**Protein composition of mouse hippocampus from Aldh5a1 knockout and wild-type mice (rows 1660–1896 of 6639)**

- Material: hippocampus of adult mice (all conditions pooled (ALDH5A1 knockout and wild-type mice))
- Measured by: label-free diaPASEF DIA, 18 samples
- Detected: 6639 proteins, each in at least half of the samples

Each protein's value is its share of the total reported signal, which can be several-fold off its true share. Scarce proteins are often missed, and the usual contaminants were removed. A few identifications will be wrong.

symbol	share (ppm)
Acox1	93
Ptbp1	93
Gorasp2	93
Abr	93
Ntrk2	93
Tiprl	93
Hnrnpul1	93
Mien1	93
Elmo2	93
Actr10	93
S100b	93
Ssb	92
Pef1	92
Fundc2	92
Pdcd10	92
Nrdc	92
Acadsb	92
Tpd52	92
Rad23a	92
Akr1b10	92
Map7d2	92
Csnk2a1	92
Chordc1	92
Ndufb8	92
Chchd6	92
Abhd16a	92
Pls3	92
Slc16a1	91
Twf2	91
Tm9sf3	91
Rap2b	91
Lrpap1	91
Kcnk1	91
Celf4	91
Lzts1	91
Apmap	91
Trnt1	91
Lrrc57	91
Chmp3	91
Sec31a	91
Copg2	91
Sdhaf4	90
Anxa7	90
Isoc1	90
Maob	90
Tbcd	90
Ndufa6	90
Pcdhga11	90
Grm3	90
Lman2l	90
Nrxn1	90
Shisa4	90
Derl1	90
Iqsec2	90
Pafah1b3	90
Rapgef2	90
Aldh1a1	90
U2af2	89
Psme1	89
Palmd	89
Sccpdh	89
Grk2	89
Adam11	89
Cygb	89
Tsg101	89
Syt7	89
Qki	89
Ggt7	89
Uba3	89
Mlec	89
Arf6	89
Slitrk1	89
Nutf2	89
Rer1	89
Nrp1	89
Tspan2	89
Slc25a13	89
Clint1	89
Metap2	89
Larp1	88
Eif3j1/Eif3j2	88
Mrps17	88
Acsl3	88
Gripap1	88
Rrbp1	88
Pcyox1	88
Shank1	88
Arhgap10	88
Ilf3	88
Uchl5	88
H2bc21	88
Slc24a2	88
Guk1	87
Dpm1	87
Ppm1a	87
Rcn2	87
Ciapin1	87
Vcan	87
Myo18a	87
Ryr2	87
Entpd2	87
Lrrc4b	87
Adgrl2	87
Ppp4c	87
Mark2	87
Gtf2a1	87
Psmd8	87
Snx1	87
Tpm2	87
Timm9	87
Vmp1	86
Pfdn4	86
Camsap3	86
Slc6a7	86
Txnrd1	86
Sbf1	86
Prxl2a	86
Sec24c	86
Blvrb	86
Lars1	86
Exog	86
Ddx6	86
Them4	86
Macf1	86
Copz1	86
Traf3	86
Rtcb	86
Pde2a	86
Ppm1b	86
Ilf2	85
Iglon5	85
Pnp	85
Ipo7	85
Neo1	85
Ptms	85
Rabl6	85
Rab4b	85
Selenof	85
Wasl	85
Wdr37	85
Slc17a6	85
Irgq	85
Xpo7	85
Kbtbd11	85
Gpc4	85
Arf2	84
Afg3l1	84
Tpd52l2	84
Ufm1	84
Mid1	84
Gnai3	84
Cnr1	84
Txn2	84
Mark3	84
Acadm	84
Cul9	84
Cul2	84
Syt2	84
Hdhd2	84
Becn1	84
Msn	84
Mat2b	84
Slirp	84
Vps4a	83
Ppil1	83
Bclaf1	83
Itpr1	83
Tbca	83
Upf1	83
Cops8	83
Ube2o	83
Urod	83
Pcyt2	83
Rwdd1	83
Hint3	83
Dtna	83
Reep2	83
Mesd	83
Med16	83
Agpat4	82
Olfm1	82
A0A0G2JEA5	82
Rbbp7	82
Sacm1l	82
Rab3b	82
Ndrg1	82
Mtcl3	82
Scg2	82
Mapk8	82
Gsr	82
Gabrb1	82
Cdc37	82
Kifbp	82
Tmem30a	82
Purb	82
Twf1	82
Acsl5	82
Cd9	82
Psmd6	82
Strn3	82
Ykt6	82
Cpne4	82
Nucb1	82
Plxnb2	82
Slc25a20	82
Rab35	82
Wdr47	82
Mrps22	82
Ehd2	82
Camk2n1	81
Bola1	81
Ube2a	81
Uros	81
Khdrbs3	81
Fbxo2	81
Gpx1	81
Hdgf	81
Rasgrf1	81
Acaca	81
Strn	81
Bckdhb	81
Txndc12	81
Kit	81
Prpsap1	81
Nit2	81
Fkbp4	81
Nln	81
F8VQD7	81
Kirrel2	81
Nudcd2	81
Lmnb2	80
Nrxn2	80
Ak2	80
Dpp3	80
Thumpd1	80
Agpat1	80
Cnn3	80